**WASH complex subunit 2C (WASHC2C), Homo sapiens [Q9Y4E1]**

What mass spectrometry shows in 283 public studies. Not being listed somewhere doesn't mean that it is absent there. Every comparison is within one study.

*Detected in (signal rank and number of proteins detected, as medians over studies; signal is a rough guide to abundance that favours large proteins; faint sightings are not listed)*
K029A cells — rank 370 of 6600 (1 study)
foreskin fibroblasts — rank 390 of 7200 (1 study)
coronary artery smooth muscle cells — rank 440 of 4000 (1 study)
MRC-5 cells — rank 620 of 5900 (1 study)
NALM-6 cells — rank 740 of 8100 (1 study)
A549 cells (Homo sapiens with Simian adenovirus Y25 with Severe acute respiratory syndrome coronavirus 2) — rank 690 of 6400 (1 study)
MRC-5 cells (Homo sapiens with Simian adenovirus Y25 with Severe acute respiratory syndrome coronavirus 2) — rank 680 of 5900 (1 study)
A549-hACE2 cells — rank 770 of 6700 (1 study)
peripheral blood mononuclear cells — rank 750 of 6300 (3 studies, 740 to 2500)
A549-hACE2 cells (Homo sapiens with Severe acute respiratory syndrome coronavirus 2) — rank 800 of 6700 (1 study)
HCCLM3 cells — rank 900 of 5800 (1 study)
endothelial cells — rank 870 of 4300 (1 study)
TEX cells — rank 1100 of 6800 (1 study)
GAMG cells — rank 1200 of 6600 (1 study)
iPSC-derived astrocytes (Homo sapiens with JC polyomavirus) — rank 1300 of 7600 (1 study)
Flp-In T-REx 293 cells — rank 1500 of 8300 (1 study)
embryoid bodies — rank 1400 of 7200 (1 study)
COR-L24 cells — rank 1600 of 8500 (1 study)
valve interstitial cells — rank 1600 of 7600 (1 study)
pancreatic cancer cell lines — rank 1100 of 3500 (1 study)
SK-OV-3 cells — rank 990 of 2800 (2 studies, 190 to 1800)
iPSC-derived microglia — rank 1300 of 4800 (2 studies, 1000 to 1700)
HFFF-TERT fibroblasts (Homo sapiens with human cytomegalovirus) — rank 1500 of 5800 (1 study)
451Lu cells — rank 1200 of 4000 (1 study)
bone marrow mesenchymal stromal cells — rank 1500 of 5800 (1 study)
dermal lymphatic endothelial cells — rank 1400 of 4600 (1 study)
synovial fibroblasts — rank 1600 of 6000 (1 study)
MCF7-TR cells — rank 760 of 1300 (1 study)
TT cells — rank 2000 of 8100 (1 study)
A549 cells (Homo sapiens with Influenza B virus) — rank 1700 of 5300 (1 study)
HMy2.C1R cells — rank 2000 of 7700 (1 study)
cortical organoids — rank 1700 of 5400 (2 studies, 540 to 2800)
microglia — rank 1900 of 7200 (1 study)
T-ALL cells — rank 2000 of 7500 (1 study)
A-498 cells — rank 2000 of 7400 (1 study)
stem cell-derived islets — rank 1600 of 4700 (1 study)
myoblasts (Homo sapiens with Zika virus) — rank 1400 of 3300 (1 study)
liver spheroids — rank 1900 of 5900 (1 study)
KYSE-270 cells — rank 2200 of 8300 (1 study)
A549-ACE2 cells (Homo sapiens with Severe acute respiratory syndrome-related coronavirus) — rank 1900 of 5700 (1 study)
Ramos cells — rank 2000 of 6600 (3 studies, 1900 to 2900)
A549-ACE2 cells — rank 1900 of 5700 (1 study)
myoblasts — rank 1500 of 3400 (1 study)
Mast97 cells — rank 2400 of 8700 (1 study)
OMM2.5 cells — rank 1500 of 3400 (1 study)
OVCAR-8 cells — rank 2000 of 6300 (2 studies, 1100 to 2900)
dermal fibroblasts — rank 1900 of 5800 (5 studies, 1300 to 2900)
EA.hy926 cells — rank 2300 of 7900 (2 studies, 2200 to 2300)
blood neutrophils — rank 1700 of 4500 (3 studies, 1700 to 1900)
intestinal epithelial cell monolayers — rank 2000 of 5500 (1 study)
colorectal cancer organoid cells — rank 1800 of 4700 (2 studies, 1700 to 1900)
SKOV3-IP1 cells — rank 2100 of 6300 (1 study)
organotypic epidermis — rank 2200 of 6700 (1 study)
A549 cells — rank 2200 of 6500 (21 studies, middle half 1300 to 4000)
Jurkat cells — rank 2300 of 6800 (3 studies, 1500 to 2300)
midbrain organoids — rank 2200 of 6300 (1 study)
fibroblasts (Homo sapiens with Murine respirovirus) — rank 2400 of 7300 (1 study)
peripheral blood leukocytes — rank 1800 of 4100 (1 study)
induced pluripotent stem cells — rank 2400 of 7500 (6 studies, 1200 to 3700)
B cells — rank 2000 of 4900 (2 studies, 1700 to 2200)
umbilical vein endothelial cells — rank 2100 of 5600 (2 studies, 1300 to 3000)
induced neurons — rank 2500 of 7600 (3 studies, 1100 to 3000)
RC-K8 cells — rank 2600 of 7800 (1 study)
MAST109 cells — rank 2700 of 8700 (1 study)
fibroblasts — rank 2500 of 7300 (1 study)
trophoblast stem cells — rank 1900 of 4400 (1 study)
hESC-derived organoids — rank 2500 of 7200 (1 study)
A549 cells (Homo sapiens with Influenza A virus) — rank 2800 of 8600 (3 studies, 1600 to 4100)
KCNR cells — rank 2900 of 8700 (1 study)
BT-20 cells — rank 2800 of 8100 (1 study)
MOLT-4 cells — rank 2400 of 6100 (1 study)
VCaP cells — rank 2600 of 7100 (1 study)
2-cell embryo — rank 2400 of 6100 (1 study)
sonicate fluid — rank 1600 of 2700 (1 study)
neutrophils — rank 2200 of 5000 (1 study)
medulloblastoma — rank 2700 of 7200 (1 study)
colon — rank 2200 of 4800 (1 study)
HEK293T cells — rank 2600 of 6400 (13 studies, middle half 2300 to 3800)
HEK293T cells (Homo sapiens with Severe acute respiratory syndrome coronavirus 2) — rank 2400 of 5200 (1 study)
bone marrow plasma cells — rank 1700 of 2800 (1 study)
UM-UC-3 cells — rank 2400 of 5200 (1 study)
A549 cells (Homo sapiens with Human adenovirus C serotype 5) — rank 2500 of 5600 (1 study)
colorectal tumor — rank 3000 of 8000 (2 studies, 2400 to 3600)
THP-1 cells — rank 2600 of 5900 (3 studies, 1500 to 3500)
SU.86.86 cells — rank 3000 of 7900 (1 study)
spleen — rank 1900 of 3200 (1 study)
enteroids — rank 2700 of 6300 (1 study)
platelets — rank 2000 of 3300 (2 studies, 1500 to 2400)
SEM cells — rank 3100 of 8100 (1 study)
K562 cells — rank 2800 of 6900 (13 studies, middle half 2100 to 3200)
HFFF-TERT fibroblasts (Homo sapiens with Human betaherpesvirus 5) — rank 2900 of 7000 (2 studies, 2100 to 3700)
SW1463 cells — rank 3200 of 8600 (1 study)
germinal vesicle oocytes — rank 2700 of 6000 (1 study)
iPSC-derived cardiomyocytes — rank 3300 of 8800 (2 studies, 2700 to 3900)
cultured breast cell line — rank 3000 of 6900 (1 study)
CHLA-266 cells — rank 1900 of 2700 (1 study)
HEK293 cells — rank 3100 of 7200 (9 studies, middle half 1600 to 4900)
frontal cortex — rank 2300 of 3900 (2 studies)
skeletal muscle fibers — rank 2100 of 3200 (1 study)
CD8+ T cell clones — rank 2000 of 2800 (1 study)
fibroblasts (Homo sapiens with human cytomegalovirus) — rank 3000 of 6600 (1 study)
SK-MEL-239 cells — rank 2600 of 4700 (1 study)
high-grade glioma — rank 2600 of 4600 (1 study)
MM.1S cells — rank 3500 of 8300 (1 study)
monocyte-derived macrophages — rank 3100 of 6300 (2 studies, 2900 to 3300)
MDA-MB-231 cells — rank 3200 of 6700 (4 studies, 2400 to 4800)
EBC-1 cells — rank 3300 of 7100 (1 study)
pancreatic stroma — rank 2900 of 5300 (1 study)
occipital cortex — rank 2400 of 3800 (1 study)
breast — rank 3100 of 5900 (1 study)
HaCaT cells — rank 3200 of 6600 (1 study)
mammary xenograft tumor (Homo sapiens with Mus musculus) — rank 3600 of 8300 (1 study)
parietal cortex — rank 2400 of 3700 (1 study)
mammary epithelial and breast cancer cell lines — rank 2600 of 4300 (1 study)
HT-29 cells — rank 3700 of 8300 (2 studies, 680 to 6700)
A549-ACE2 cells (Homo sapiens with Severe acute respiratory syndrome coronavirus 2) — rank 3100 of 6000 (2 studies, 2000 to 4300)
exocrine pancreas parenchyma — rank 3100 of 5900 (1 study)
LNCaP cells — rank 3200 of 6300 (1 study)
Hs 578T cells — rank 3100 of 5500 (1 study)
stem cell-derived cardiomyocyte aggregates — rank 2600 of 4000 (1 study)
prostate cancer organoids — rank 3500 of 7100 (1 study)
hippocampus — rank 2900 of 4800 (1 study)
bile duct — rank 2900 of 4600 (1 study)
MCF-7 cells — rank 3400 of 6600 (7 studies, 460 to 5200)
OV81.2 cells — rank 3600 of 7200 (1 study)
HCT116 cells — rank 3400 of 6400 (8 studies, middle half 2600 to 4000)
HaCaT cells (Homo sapiens with Human alphaherpesvirus 1) — rank 3400 of 6600 (1 study)
melanoma — rank 3700 of 7300 (1 study)
skin — rank 3100 of 5000 (2 studies, 2700 to 3400)
PSN1 cells — rank 4100 of 8900 (1 study)
iPSC-derived retinal pigment epithelium — rank 3800 of 7600 (1 study)
glioblastoma cells — rank 3600 of 6900 (2 studies, 2300 to 4900)
urinary bladder — rank 2900 of 4600 (1 study)
A375 cells — rank 3700 of 7100 (4 studies, 3100 to 6200)
granulosa cells — rank 3300 of 5700 (1 study)
mesenchymal stem cells — rank 3700 of 6900 (2 studies, 3400 to 3900)
retinal pigment epithelium — rank 3700 of 7100 (1 study)
kidney tubulointerstitium — rank 3600 of 6800 (1 study)
urothelial cells — rank 3900 of 7500 (1 study)
renal proximal tubular epithelial cells — rank 3900 of 7500 (1 study)
1BR3-hTERT cells — rank 4000 of 7400 (1 study)
choroid plexus organoids — rank 3700 of 6300 (1 study)
renal proximal tubular epithelial cells (Homo sapiens with BK polyomavirus) — rank 4000 of 7500 (1 study)
breast tumor — rank 3200 of 4900 (1 study)
H460 cells — rank 3800 of 6500 (1 study)
pancreatic islets — rank 3900 of 6900 (1 study)
urothelial cells (Homo sapiens with BK polyomavirus) — rank 4100 of 7500 (1 study)
lung — rank 4400 of 8800 (3 studies, 1800 to 5900)
iPSC-derived macrophages — rank 4500 of 9100 (1 study)
craniopharyngioma — rank 3400 of 5300 (1 study)
hTERT RPE-1 cells — rank 3500 of 5500 (2 studies, 2200 to 4800)
A673 cells — rank 3800 of 6300 (1 study)
colon organoids — rank 4000 of 6800 (1 study)
Ishikawa cells — rank 4000 of 6800 (1 study)
soleus muscle — rank 3700 of 5800 (1 study)
MIA PaCa-2 cells — rank 4000 of 7000 (3 studies, 3800 to 4400)
PANC-1 cells — rank 4400 of 7800 (3 studies, 3900 to 5100)
HFFF2 cells — rank 4000 of 6700 (1 study)
H441 cells — rank 4300 of 7600 (1 study)
SH-SY5Y cells — rank 4300 of 7500 (7 studies, 2300 to 5500)
JJN-3 cells — rank 4600 of 8400 (1 study)
U2OS cells — rank 4100 of 6700 (3 studies, 1000 to 4700)
patient-derived tumoroids — rank 4100 of 6600 (1 study)
HepG2 cells — rank 4100 of 6700 (3 studies, 3300 to 6200)
pericytes (Homo sapiens with Severe acute respiratory syndrome coronavirus 2) — rank 4100 of 6500 (1 study)
pancreas — rank 4000 of 6200 (1 study)
LM2 cells — rank 4400 of 7400 (1 study)
Merkel cell carcinoma xenograft tumor (Homo sapiens with Mus musculus) — rank 5300 of 11000 (1 study)
hippocampal graft (Homo sapiens with Mus musculus) — rank 4500 of 7600 (1 study)
cancer cell lines — rank 4500 of 7300 (1 study)
pericytes (Homo sapiens with Human immunodeficiency virus 1 with Severe acute respiratory syndrome coronavirus 2) — rank 4300 of 6500 (1 study)
NCI-H929 cells — rank 4900 of 8500 (1 study)
MOLM-13 cells — rank 4400 of 6600 (2 studies, 2500 to 6300)
PEO1 cells — rank 4300 of 6300 (1 study)
Huh7 cells — rank 5700 of 11000 (1 study)
HUVEC — rank 4400 of 6500 (1 study)
BE(2)-C cells — rank 4800 of 7400 (1 study)
metastatic pancreatic ductal adenocarcinoma tumor — rank 4600 of 7000 (1 study)
dermal microvascular endothelial cells — rank 4500 of 6500 (1 study)
OV231 cells — rank 4800 of 7200 (1 study)
SNU-C5 cells — rank 5000 of 8000 (1 study)
SW620 cells — rank 5000 of 7900 (1 study)
TIG-3 cells — rank 4600 of 6700 (1 study)
SNU-C5 cells (Homo sapiens with Escherichia coli) — rank 5400 of 9100 (1 study)
DAOY cells — rank 4700 of 7000 (1 study)
exocrine pancreas — rank 4700 of 6700 (1 study)
CD34+ hematopoietic stem/progenitor cells — rank 4800 of 7000 (1 study)
lymphoma cell lines — rank 5500 of 9100 (1 study)
kidney tubular epithelial cells — rank 5600 of 9200 (1 study)
lentoid bodies — rank 5400 of 8700 (1 study)
SW480 cells — rank 5200 of 7900 (3 studies, 3700 to 6100)
OVCAR-3 cells — rank 5100 of 7300 (1 study)
1321N1 cells — rank 6100 of 11000 (1 study)
MDA-MB-468 cells — rank 6100 of 11000 (1 study)
endothelial colony forming cells — rank 5500 of 8300 (1 study)
LS180 cells — rank 6500 of 11000 (1 study)
embryonic stem cells — rank 6000 of 9300 (2 studies, 5900 to 6200)
HT-1080 cells — rank 6100 of 8900 (1 study)
SK-MEL-28 cells — rank 7100 of 11000 (1 study)

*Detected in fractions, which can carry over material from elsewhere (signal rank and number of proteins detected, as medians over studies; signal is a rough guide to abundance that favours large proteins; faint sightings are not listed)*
HL-60 cells, SMA-resistant membranes — rank 270 of 1400 (1 study)
KG-1a cells, SMA-resistant membranes — rank 680 of 2700 (1 study)
A549 cells, early endosomes (Homo sapiens with Influenza A virus) — rank 1300 of 7400 (1 study)
A549 cells, late endosomes (Homo sapiens with Influenza A virus) — rank 1600 of 7200 (1 study)
HEK293T cells, microsomes — rank 1500 of 5600 (1 study)

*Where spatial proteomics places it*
nucleus (UniProt gives early endosome membrane and cell membrane) — NCI-H1975 cells, SGBS adipocytes
cytosol (UniProt gives early endosome membrane and cell membrane) — A549 cells

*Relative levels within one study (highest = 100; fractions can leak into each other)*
pleura cancer cell lines 100, urinary tract cancer cells 95, haematopoietic and lymphoid cancer cell lines 89, autonomic ganglia cancer cell lines 75, down to upper aerodigestive tract cancer cell lines 36
SUM185PE cells 100, HCC1937 cells 80, BT-549 cells 80, MDA-MB-231 cells 65, down to HCC2157 cells 49
foreskin fibroblasts 100, induced pluripotent stem cells 34, embryoid bodies 34
SK-MEL-3 cells 100, SH-4 cells 79, G-361 cells 75, A375 cells 70, down to SK-MEL-1 cells 50
COR-L24 cells 100, TT cells 85, KYSE-270 cells 67, SU.86.86 cells 41

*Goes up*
vemurafenib (24 h) vs untreated, in human A375 melanoma cells: 1.6-fold (n=3)
SARS-CoV-2 infection (24 h) vs mock, in human Calu-3 cells: 1.7-fold (n=3)
replicative senescent vs proliferative, in NP-40-soluble fraction of human IMR90 lung fibroblasts: 1.9-fold (n=4)
day 12 vs day 0 of neuronal differentiation, in H9 human embryonic stem cells differentiating into induced neurons by NGN2 induction: 1.3-fold (n=2)
radioresistant vs parental (radiosensitive), in human MDA-MB-231 triple-negative breast cancer cells: 1.8-fold (n=3)
doxycycline-induced CDS2 knockout vs DMSO vehicle, in human OMM2.5 uveal melanoma cells expressing Cas9 with a doxycycline-inducible CDS2 sgRNA: 1.3-fold (n=3)
day 8 vs day 0 of neuronal induction, 2D culture, in human ReNcell neural stem cells differentiated into neurons: 1.3-fold (n=2)
day 18 vs day 0 of neuronal induction, 2D culture, in human ReNcell neural stem cells differentiated into neurons: 1.3-fold (n=2)

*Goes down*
EBV infection (2 days) vs uninfected, in primary B cells isolated from human peripheral blood and cultured: 1.3-fold (n=3)
EBV infection (4 days) vs uninfected, in primary B cells isolated from human peripheral blood and cultured: 1.9-fold (n=3)
EBV infection (7 days) vs uninfected, in primary B cells isolated from human peripheral blood and cultured: 1.7-fold (n=3)
EBV infection (14 days) vs uninfected, in primary B cells isolated from human peripheral blood and cultured: 1.5-fold (n=3)
EBV infection (28 days) vs uninfected, in primary B cells isolated from human peripheral blood and cultured: 1.6-fold (n=3)
cortical organoids (IDMA medium) vs undifferentiated iPSCs, in 10-week cortical organoids differentiated from human induced pluripotent stem cells vs human induced pluripotent stem cells (UCLiOO017-A-1 line): 3.1-fold (n=3)
cortical organoids (BrainPhys medium) vs undifferentiated iPSCs, in 10-week cortical organoids differentiated from human induced pluripotent stem cells vs human induced pluripotent stem cells (UCLiOO017-A-1 line): 5.9-fold (n=3)
HBO1 overexpression vs empty vector, in human HEK293T cells: quantified only in vector control (n=3)
iPSC 201B7 vs parental dermal fibroblasts, in human induced pluripotent stem cells 201B7 vs human dermal fibroblasts HDF1388 in culture: 2-fold (n=3)
JC polyomavirus infection (day 21) vs mock infection, in small extracellular vesicles from the supernatant of human iPSC-derived astrocytes: 1.7-fold (n=4)
JC polyomavirus infection (day 28) vs mock infection, in small extracellular vesicles from the supernatant of human iPSC-derived astrocytes: 2-fold (n=4)
day 7 of differentiation vs day 0 iPSCs, in human Ff-I01 iPSCs differentiated into hepatocyte-like cells in 2D culture: 1.5-fold (n=3)
formalin-fixed paraffin-embedded vs fresh frozen preservation, in WHO grade I meningioma tumour tissue from patients: 2.4-fold (n=8)
10 µM TCBPS vs DMSO (8 days), in in vitro differentiated human SGBS adipocytes: 1.5-fold (n=4)
2 days after wounding vs 1 day after wounding, in full-thickness skin biopsies from leg wounds of healthy older adults: 1.9-fold (n=14)
7 days after wounding vs 1 day after wounding, in full-thickness skin biopsies from leg wounds of healthy older adults: 1.6-fold (n=14)
periprosthetic joint infection vs non-infectious arthroplasty failure, in sonicate fluid from arthroplasty components removed at revision surgery from people: 2.9-fold (n=24)
reconditioning with whole blood vs decellularized, in tissue-engineered human veins: 1.3-fold (n=15)

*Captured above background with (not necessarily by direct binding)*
DOR-APEX2 pull-down vs cytoplasmic GFP-APEX2 pull-down, both with non-targeting siRNA, in streptavidin pull-downs of APEX2-biotinylated proteins from human HEK293 Flp-In cells: 4.5-fold (n=3)
TurboID-TMEM192 vs cytosolic TurboID-NES, both after starvation and replenishment, in streptavidin pull-downs of biotinylated proteins from human Flp-In T-REx 293 cells expressing TurboID fusions: 18-fold (n=3)
APEX2-HspB2 with equimolar HspB3 vs APEX2-NLS control, in streptavidin pull-downs of biotinylated proteins from human HEK293T cells: quantified only in HspB2 + HspB3 equimolar (n=2)
IFNAR1-TurboID vs Lyn11-GFP-TurboID, no IFN-α2, in streptavidin pull-downs of biotinylated proteins from human MRC-5/hTERT lung fibroblasts expressing TurboID fusions: 8.4-fold (n=2)
IFNAR1-TurboID vs Lyn11-GFP-TurboID, both with IFN-α2 for 60 min, in streptavidin pull-downs of biotinylated proteins from human MRC-5/hTERT lung fibroblasts expressing TurboID fusions: quantified only in IFNAR1 60 min (n=3)
IFNAR2-TurboID vs Lyn11-GFP-TurboID, no IFN-α2, in streptavidin pull-downs of biotinylated proteins from human MRC-5/hTERT lung fibroblasts expressing TurboID fusions: 4.7-fold (n=3)
IFNAR2-TurboID vs Lyn11-GFP-TurboID, both with IFN-α2 for 60 min, in streptavidin pull-downs of biotinylated proteins from human MRC-5/hTERT lung fibroblasts expressing TurboID fusions: quantified only in IFNAR2 60 min (n=3)

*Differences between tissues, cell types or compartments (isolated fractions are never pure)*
nucleus vs cytosol, resting cells, in Homo sapiens CD4+ T cells: 2.4-fold lower (n=3)
membrane/organelle fraction vs cytosol, resting cells, in Homo sapiens CD4+ T cells: 1.6-fold lower (n=3)
fibroblasts vs iPSCs, in Homo sapiens: 2.9-fold higher (n=3)
microsomes vs cell lysate, in human HEK293T cells expressing cleavable epitope-tagged REEP5: 1.4-fold lower (n=3)
HT-29 cells vs iPSCs, in Homo sapiens: 1.3-fold higher (n=3)

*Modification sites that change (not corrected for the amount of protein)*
S1030 phosphorylation (Q9Y4E1): CRP-XL (10 µg/ml, 5 min) vs resting, in washed blood platelets from healthy adult volunteers: 1.6-fold higher (n=5)
S1053 phosphorylation (Q9Y4E1): 10% serum (10 min) vs untreated, in human BT-474 cells: 2.9-fold lower (n=4)
S1053 phosphorylation (Q9Y4E1): 10% serum (10 min) vs untreated, in human cardiac myocytes (HCM) in culture: 2.7-fold higher (n=4)
S1053 phosphorylation (Q9Y4E1): DYRK1A(WT)-SFB overexpression vs parental, in human RPE-1 retinal pigment epithelial cells: 1.4-fold lower (n=4)
S1114 phosphorylation (Q9Y4E1): MRTX1257 (24 h) vs DMSO, in human MIA PaCa-2 pancreatic cancer cells: 2-fold lower (n=4)
S284 phosphorylation (Q9Y4E1): DYRK1A(WT)-SFB overexpression vs parental, in human RPE-1 retinal pigment epithelial cells: 1.3-fold lower (n=4)
S284 phosphorylation (Q9Y4E1): kinase-dead DYRK1A(K188R)-SFB vs wild-type DYRK1A-SFB overexpression, in human RPE-1 retinal pigment epithelial cells: 1.4-fold higher (n=4)
S288 phosphorylation (Q9Y4E1): cisplatin for 24 h vs untreated, V5 control cells, in human OVCAR5 ovarian cancer cells: 5.1-fold higher (n=4)
S288 phosphorylation (Q9Y4E1): kinase-dead DYRK1A(K188R)-SFB vs wild-type DYRK1A-SFB overexpression, in human RPE-1 retinal pigment epithelial cells: 1.4-fold higher (n=4)
S333 phosphorylation (Q9Y4E1): CT45 siRNA vs control siRNA, carboplatin, in human 59M ovarian cancer cells: 1.9-fold higher (n=4)
S333 phosphorylation (Q9Y4E1): kinase-dead DYRK1A(K188R)-SFB vs wild-type DYRK1A-SFB overexpression, in human RPE-1 retinal pigment epithelial cells: 1.3-fold lower (n=4)
S423 phosphorylation (Q9Y4E1): 10% serum (10 min) vs untreated, in human DLD-1 cells: 2.3-fold higher (n=4)
S478 phosphorylation (Q9Y4E1): CRP-XL (10 µg/ml, 5 min) vs resting, in washed blood platelets from healthy adult volunteers: 2-fold higher (n=5)
S478 phosphorylation (Q9Y4E1): 10% serum (10 min) vs untreated, in human DLD-1 cells: 34-fold higher (n=4)
S478 phosphorylation (Q9Y4E1): trametinib (1 µM, 2 h) vs DMSO, in human WM239a melanoma cells stably expressing BRAF V600E: 5.9-fold lower (n=4)
S478 phosphorylation (Q9Y4E1): 100 nM trametinib (2 h) vs DMSO, in human WM239a melanoma cells stably transfected with empty vector: 5.9-fold lower (n=4)
S498 phosphorylation (Q9Y4E1): cisplatin for 24 h vs untreated, V5-CT45 cells, in human OVCAR5 ovarian cancer cells: 2.7-fold lower (n=4)
S498 phosphorylation (Q9Y4E1): DYRK1A(WT)-SFB overexpression vs parental, in human RPE-1 retinal pigment epithelial cells: 1.5-fold lower (n=4)
S498 phosphorylation (Q9Y4E1): kinase-dead DYRK1A(K188R)-SFB vs wild-type DYRK1A-SFB overexpression, in human RPE-1 retinal pigment epithelial cells: 1.7-fold higher (n=4)
S539 phosphorylation (Q9Y4E1): CRP-XL (10 µg/ml, 5 min) vs resting, in washed blood platelets from healthy adult volunteers: 1.4-fold lower (n=5)
S539 phosphorylation (Q9Y4E1): MRTX1257 (24 h) vs DMSO, in human NCI-H358 lung cancer cells: 1.3-fold higher (n=4)
S539 phosphorylation (Q9Y4E1): okadaic acid vs untreated, in human retinal pigment epithelial cells: 2.1-fold lower (n=3)
S539 phosphorylation (Q9Y4E1): 2 µM rosiglitazone vs solvent control, in differentiated human SGBS adipocytes at day 12: 2.7-fold higher (n=4)
S544 phosphorylation (Q9Y4E1): CRP-XL (10 µg/ml, 5 min) vs resting, in washed blood platelets from healthy adult volunteers: 1.6-fold higher (n=5)
S550 phosphorylation (Q9Y4E1): CRP-XL (10 µg/ml, 5 min) vs resting, in washed blood platelets from healthy adult volunteers: 1.4-fold higher (n=5)
S704 phosphorylation (Q9Y4E1): cisplatin for 24 h vs untreated, V5-CT45 cells, in human OVCAR5 ovarian cancer cells: 5.4-fold lower (n=4)
S728 phosphorylation (Q9Y4E1): cisplatin for 24 h vs untreated, V5 control cells, in human OVCAR5 ovarian cancer cells: 1.8-fold lower (n=4)
S728 phosphorylation (Q9Y4E1): cisplatin for 24 h vs untreated, V5-CT45 cells, in human OVCAR5 ovarian cancer cells: 1.7-fold lower (n=4)
S787 phosphorylation (Q9Y4E1): HBSS starvation (1 h) vs fed DMEM, in human A549 cells: 2.2-fold lower (n=6)
S996 phosphorylation (Q9Y4E1): cisplatin for 24 h vs untreated, V5 control cells, in human OVCAR5 ovarian cancer cells: 1.8-fold lower (n=4)
S996 phosphorylation (Q9Y4E1): cisplatin for 24 h vs untreated, V5-CT45 cells, in human OVCAR5 ovarian cancer cells: 3.3-fold lower (n=4)
T331 phosphorylation (Q9Y4E1): CT45 siRNA vs control siRNA, carboplatin, in human 59M ovarian cancer cells: 2.2-fold higher (n=4)
T331 phosphorylation (Q9Y4E1): cisplatin for 24 h vs untreated, V5-CT45 cells, in human OVCAR5 ovarian cancer cells: 2-fold higher (n=4)
T331 phosphorylation (Q9Y4E1): kinase-dead DYRK1A(K188R)-SFB vs wild-type DYRK1A-SFB overexpression, in human RPE-1 retinal pigment epithelial cells: 1.3-fold lower (n=4)
T6 phosphorylation (Q9Y4E1): 10% serum (10 min) vs untreated, in human cardiac myocytes (HCM) in culture: 76-fold higher (n=4)